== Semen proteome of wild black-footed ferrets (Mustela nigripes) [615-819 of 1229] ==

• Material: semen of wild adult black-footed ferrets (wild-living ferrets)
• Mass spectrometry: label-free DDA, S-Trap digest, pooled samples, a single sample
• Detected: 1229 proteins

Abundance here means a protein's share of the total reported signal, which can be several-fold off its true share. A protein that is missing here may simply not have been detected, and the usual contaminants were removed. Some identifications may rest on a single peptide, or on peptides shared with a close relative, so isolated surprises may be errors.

Rank	Id	Protein name	Amount (ppm)
615	XP_004777565.1	calcium-binding mitochondrial carrier protein SCaMC-1 isoform X2	130
616	XP_004738687.1	dolichyl-diphosphooligosaccharide--protein glycosyltransferase subunit 1	130
617	XP_004766309.2	ecto-ADP-ribosyltransferase 3 isoform X1	130
618	XP_004770366.1	secretoglobin family 1D member 2	120
619	XP_004740848.1	trafficking protein particle complex subunit 3 isoform X1	120
620	XP_004768859.1	40S ribosomal protein S20	120
621	XP_004764383.1	septin-10 isoform X1	120
622	XP_004754927.3	glutaredoxin-related protein 5, mitochondrial	120
623	XP_044936628.1	ATP-citrate synthase isoform X1	120
624	XP_004741297.1	cell division control protein 42 homolog isoform X1	120
625	XP_004780156.1	IQ domain-containing protein F5	120
626	XP_004747730.1	sialic acid synthase isoform X1	120
627	XP_044938101.1	14-3-3 protein beta/alpha	120
628	XP_044934946.1	Alstrom syndrome protein 1 isoform X1	120
629	XP_044932072.1	uncharacterized protein LOC101681015 isoform X1	120
630	XP_004757183.1	carnitine O-acetyltransferase isoform X1	120
631	XP_012915778.1	uncharacterized protein LOC101691438 isoform X1	120
632	XP_004771176.2	RIB43A-like with coiled-coils protein 2 isoform X1	120
633	XP_004742188.1	poly(rC)-binding protein 1	120
634	XP_044942960.1	membrane cofactor protein-like isoform X1	120
635	XP_004758172.1	3-oxoacyl-[acyl-carrier-protein] reductase isoform X1	120
636	XP_044922853.1	60S acidic ribosomal protein P2	120
637	XP_004749287.2	probable E3 ubiquitin-protein ligase MARCHF10 isoform X1	120
638	XP_004749614.1	phosphoglycerate mutase 1	120
639	XP_004745228.1	peroxisomal bifunctional enzyme isoform X1	120
640	XP_004760508.1	beta-enolase isoform X1	120
641	XP_004745050.1	cytochrome b-c1 complex subunit 8	120
642	XP_044934405.1	hsc70-interacting protein-like	120
643	XP_004767037.1	2,4-dienoyl-CoA reductase [(3E)-enoyl-CoA-producing], mitochondrial isoform X1	120
644	XP_044923309.1	spermatogenesis-associated protein 31E1-like	120
645	XP_004756169.1	ADP-ribose pyrophosphatase, mitochondrial isoform X1	120
646	XP_044929719.1	glutathione reductase, mitochondrial	120
647	XP_004770643.2	(3R)-3-hydroxyacyl-CoA dehydrogenase isoform X1	120
648	XP_044928253.1		120
649	XP_004781018.1	lymphocyte antigen 6 complex locus protein	110
650	XP_004769504.1	annexin A7 isoform X1	110
651	XP_004774484.1	carnitine O-palmitoyltransferase 2, mitochondrial	110
652	XP_004760841.1	myosin light chain 3	110
653	XP_004752459.1	GLIPR1-like protein 1	110
654	XP_044941612.1		110
655	XP_004758105.1	40S ribosomal protein S3a	110
656	XP_044922924.1	leukocyte elastase inhibitor	110
657	XP_044938660.1	mitochondrial-processing peptidase subunit alpha isoform X1	110
658	XP_044944828.1	serotransferrin	110
659	XP_004766704.1	leucine-rich repeat-containing protein 23 isoform X1	110
660	XP_004760760.1	mitochondrial carnitine/acylcarnitine carrier protein	110
661	XP_004770346.1	neutral alpha-glucosidase AB isoform X1	110
662	XP_004757684.1	enkurin isoform X1	110
663	XP_004765216.1	calpain small subunit 1 isoform X1	110
664	XP_044919617.1	vesicle-associated membrane protein 3	110
665	XP_004752844.1	unconventional myosin-VI isoform X1	110
666	XP_004828422.2	26S proteasome regulatory subunit 6A	110
667	XP_012908232.1	serpin B10 isoform X1	110
668	XP_044930206.1	glyceraldehyde-3-phosphate dehydrogenase-like	110
669	XP_044938461.1	spectrin alpha chain, non-erythrocytic 1 isoform X1	110
670	XP_044932185.1	polyamine-modulated factor 1-binding protein 1 isoform X1	110
671	XP_004768630.1	pyruvate dehyrogenase phosphatase catalytic subunit 1 isoform X1	110
672	XP_004771652.2	tubulin beta-4A chain	110
673	XP_004753278.1	sarcoplasmic/endoplasmic reticulum calcium ATPase 2	110
674	XP_004760913.3	testis-specific serine/threonine-protein kinase 6	110
675	XP_004743500.2	cytoskeleton-associated protein 4	110
676	XP_004756348.1	aminopeptidase B	100
677	XP_004741163.1	UBX domain-containing protein 11 isoform X6	100
678	XP_004770658.1	40S ribosomal protein S18 isoform X1	100
679	XP_004768872.1	acyl-protein thioesterase 1 isoform X1	100
680	XP_044943252.1	uncharacterized protein LOC123393961	100
681	XP_004775728.1	reticulon-4 isoform X1	100
682	XP_004752443.1	nucleosome assembly protein 1-like 1 isoform X5	100
683	XP_044921646.1	immunoglobulin lambda-1 light chain isoform X1	100
684	XP_004752717.1	endophilin-B1 isoform X3	100
685	XP_044919938.1	reticulon-3 isoform X1	100
686	APOA1	Apolipoprotein A-I	100
687	XP_044934431.1	dynein axonemal heavy chain 7	100
688	XP_004750703.1	testisin isoform X1	100
689	XP_044942092.1	putative beta-defensin 109B	100
690	XP_012904542.2	fibrous sheath-interacting protein 2 isoform X1	100
691	XP_004755692.1	myeloid leukemia factor 1 isoform X2	100
692	XP_012909384.1	annexin A5	100
693	XP_004752518.1	ras-related protein Rap-1b	100
694	XP_004776003.1	protein Flattop	100
695	XP_004746913.1	alpha-2-antiplasmin	100
696	XP_004780723.1	B-cell receptor-associated protein 31	100
697	XP_004746397.1	eppin	100
698	XP_004771136.1	sodium/potassium-transporting ATPase subunit alpha-1 isoform X2	99
699	XP_004742660.1	septin-5 isoform X1	99
700	XP_004746398.1	WAP four-disulfide core domain protein 2	98
701	XP_004767026.1	copine-3	98
702	XP_004764892.1	spermatogenesis-associated protein 20	97
703	XP_044925568.1	phospholipid-transporting ATPase IB-like isoform X1	97
704	XP_004776771.1	proteasome subunit beta type-4 isoform X3	97
705	XP_044933927.1	polyadenylate-binding protein 1	97
706	XP_004762819.1	mitochondrial chaperone BCS1	96
707	XP_004758687.2	60S ribosomal protein L4	96
708	XP_004766237.1	GTP:AMP phosphotransferase AK3, mitochondrial	96
709	XP_004769987.1	calpastatin isoform X1	96
710	XP_004749605.1	uncharacterized protein C10orf62 homolog	96
711	XP_004767784.1	40S ribosomal protein S19	94
712	XP_044935004.1	cystatin-B	93
713	XP_004744725.1	serine protease inhibitor Kazal-type 1	93
714	XP_044942801.1	nuclear pore membrane glycoprotein 210-like isoform X1	92
715	XP_004767961.1	glutamine synthetase isoform X3	92
716	XP_004771685.1	actin-like protein 9	92
717	XP_044932403.1	60S ribosomal protein L13	91
718	XP_004763095.1	mitochondrial carrier homolog 2 isoform X1	90
719	XP_004739642.1	mitochondrial-processing peptidase subunit beta isoform X1	90
720	XP_004757328.1	60S ribosomal protein L12	89
721	XP_004766902.1		89
722	XP_004754815.1	alpha-1-antitrypsin	89
723	XP_004738169.1	serine protease inhibitor Kazal-type 13	89
724	XP_004768703.1	dnaJ homolog subfamily C member 11 isoform X1	88
725	XP_004761871.1	interferon alpha-1/2-like	88
726	XP_012902778.1	serine protease inhibitor Kazal-type 2	87
727	XP_004765904.2	protein FAM170B	87
728	XP_004760847.1	putative serine protease 46	87
729	XP_004757682.1	threonine synthase-like 1	86
730	XP_004780714.1	cornifin-A	86
731	XP_004753436.1	short-chain specific acyl-CoA dehydrogenase, mitochondrial	85
732	XP_004766918.1	beta-hexosaminidase subunit beta	85
733	XP_004752842.2	cell cycle control protein 50A	84
734	XP_004750373.1	40S ribosomal protein S15a	84
735	XP_044918613.1	sorcin	84
736	XP_004742031.1	septin-7 isoform X1	84
737	XP_004764912.1	nucleoside diphosphate kinase B	83
738	XP_004770463.2	membrane-spanning 4-domains subfamily A member 5	82
739	XP_004765856.2	glutamate dehydrogenase 1, mitochondrial	82
740	XP_044930824.1	beta-glucuronidase isoform X1	82
741	XP_004770611.1	WD repeat-containing protein 1	82
742	XP_012913950.1	epididymal-specific lipocalin-12 isoform X1	81
743	XP_004775397.1	acrosin isoform X2	81
744	XP_044943827.1	spermatid-specific manchette-related protein 1 isoform X1	81
745	XP_012912868.1	adenylate kinase 7 isoform X1	81
746	XP_004746938.1	phosphatidylinositol transfer protein alpha isoform	81
747	XP_004739406.1	ras-related protein Ral-A	80
748	XP_044943036.1	testis-expressed protein 43	79
749	XP_044934908.1	annexin A4 isoform X1	79
750	XP_004752124.1	40S ribosomal protein S13	79
751	XP_004755839.1	uncharacterized protein C12orf60 homolog	78
752	XP_044943692.1	nucleoside diphosphate kinase 7 isoform X1	78
753	XP_004777975.2	EH domain-containing protein 3	78
754	XP_004753663.1	GDP-mannose 4,6 dehydratase isoform X3	78
755	XP_004749929.1	oligoribonuclease, mitochondrial isoform X1	78
756	XP_004762902.1	aspartyl aminopeptidase isoform X1	77
757	XP_004750120.1	tripartite motif-containing protein 29 isoform X3	77
758	XP_004777242.1	immunoglobulin-binding protein 1 isoform X1	77
759	XP_004781487.1	cationic trypsin	77
760	XP_004774728.1	keratin, type II cytoskeletal 8	77
761	XP_004761683.1	14-3-3 protein gamma	77
762	XP_004771731.2	NADH dehydrogenase [ubiquinone] 1 alpha subcomplex subunit 7	77
763	XP_004771580.1	MICOS complex subunit MIC13	76
764	XP_004745654.2	serpin B5	76
765	XP_012906125.2	disintegrin and metalloproteinase domain-containing protein 8 isoform X1	76
766	XP_004760466.1	proteasome subunit beta type-6	75
767	XP_004745832.1	14-3-3 protein theta	75
768	XP_004742534.1	glutathione S-transferase theta-3 isoform X1	74
769	XP_004761958.2	epoxide hydrolase 1	74
770	XP_004774256.1	programmed cell death 6-interacting protein isoform X1	74
771	XP_004746142.1	citramalyl-CoA lyase, mitochondrial isoform X2	73
772	XP_004767217.1	kallikrein-11	73
773	XP_004780352.1	EGF-containing fibulin-like extracellular matrix protein 1 isoform X1	72
774	XP_004750971.1	nucleoside diphosphate kinase, mitochondrial isoform X1	72
775	XP_044935922.1	dynein light chain Tctex-type protein 2	72
776	XP_004737834.1	copper transport protein ATOX1 isoform X1	72
777	XP_004773209.1	prostaglandin E synthase 3 isoform X1	72
778	XP_004747376.1	lactoperoxidase	72
779	XP_004761480.1	V-type proton ATPase catalytic subunit A	71
780	XP_004746796.1	proteasome inhibitor PI31 subunit isoform X1	71
781	XP_004774144.1	heterogeneous nuclear ribonucleoprotein K isoform X1	71
782	XP_004760733.1	uncharacterized protein C3orf84 homolog	71
783	XP_012899678.1	fatty-acid amide hydrolase 1-like	71
784	XP_004765148.1	cytochrome c oxidase subunit 6B1	70
785	XP_004740912.1	high mobility group protein B4	70
786	XP_004767483.1	60S ribosomal protein L18	70
787	XP_004750331.2	uromodulin	70
788	XP_044935893.1	proteasome subunit beta type-1	69
789	XP_044935229.1	ras-related protein Rab-10	69
790	XP_004779430.1	60S ribosomal protein L8	69
791	XP_004743708.2	protein MAL2	68
792	XP_004771989.1	omega-amidase NIT2 isoform X1	68
793	XP_004757791.1	ADP/ATP translocase 1	68
794	XP_044944887.1	EF-hand domain-containing family member B	67
795	XP_012904858.1	elongation factor 1-delta isoform X1	66
796	XP_004764376.1	transmembrane protease serine 11B	66
797	XP_012909531.1	very-long-chain enoyl-CoA reductase	66
798	XP_004781559.1	cytosolic 10-formyltetrahydrofolate dehydrogenase isoform X1	65
799	XP_004760219.1	protein SCO1 homolog, mitochondrial isoform X1	65
800	XP_044944177.1	basigin	64
801	XP_044928908.1	tubulin alpha-1B chain	64
802	XP_004759518.1	pyruvate carboxylase, mitochondrial	64
803	XP_004765995.1	mitochondrial potassium channel ATP-binding subunit isoform X1	64
804	XP_004775398.1	arylsulfatase A	63
805	XP_004754360.1	glycerol-3-phosphate dehydrogenase 1-like protein	63
806	XP_004747620.2	histidine triad nucleotide-binding protein 2, mitochondrial isoform X2	63
807	XP_012916649.1	testis-expressed protein 50	62
808	XP_004738686.1	ras-related protein Rab-7a	62
809	XP_044932064.1	casein kinase II subunit alpha' isoform X1	62
810	XP_004750460.2	lITAF domain-containing protein isoform X2	62
811	XP_004776530.1	transmembrane protein 11, mitochondrial isoform X1	62
812	XP_004757117.2	adenylate kinase 8 isoform X1	62
813	XP_004765628.1	twinfilin-1	61
814	XP_012911599.1	60S ribosomal protein L5 isoform X1	61
815	XP_004767640.1	optic atrophy 3 protein isoform X3	61
816	XP_044939143.1	profilin-1	61
817	XP_004740438.1	cytochrome P450 4B1 isoform X2	61
818	XP_004767013.2	leucine-rich repeat and coiled-coil domain-containing protein 1 isoform X3	60
819	XP_004749356.1	cilia- and flagella-associated protein 58 isoform X1	60